3-Ketosphinganine

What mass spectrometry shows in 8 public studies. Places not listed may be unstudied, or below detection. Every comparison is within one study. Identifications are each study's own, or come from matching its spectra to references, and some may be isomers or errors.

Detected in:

- feces (Homo sapiens) | 2 studies
- brain (Mesocricetus auratus) | 1 study
- cecal contents (Mus musculus with Clostridioides difficile) | 1 study
- feces (Mus musculus) | 1 study
- cecum (Mus musculus with Escherichia coli) | 1 study
- cecum (Mus musculus) | 1 study
- colon contents (Mus musculus) | 1 study
- cecal contents (Mus musculus) | 1 study
- colon mucosa (Mus musculus) | 1 study